# Zinc finger protein 23 (ZNF23) in Homo sapiens

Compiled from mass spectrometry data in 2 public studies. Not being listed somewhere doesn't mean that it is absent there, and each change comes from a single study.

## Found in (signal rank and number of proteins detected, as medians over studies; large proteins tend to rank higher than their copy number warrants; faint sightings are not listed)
* astrocytes (Homo sapiens with Human immunodeficiency virus 1 with Severe acute respiratory syndrome coronavirus 2) — #3100 of 5600 (1 study)
* astrocytes (Homo sapiens with Severe acute respiratory syndrome coronavirus 2) — #3500 of 5600 (1 study)
* astrocytes — #3600 of 5600 (1 study)
* SEM cells — #5000 of 8100 (1 study)

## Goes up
* CTCF degradation by IAA (48 h) vs untreated [human SEM B-cell acute lymphoblastic leukemia cells carrying an auxin-inducible degron on CTCF]: 1.5× (n=3)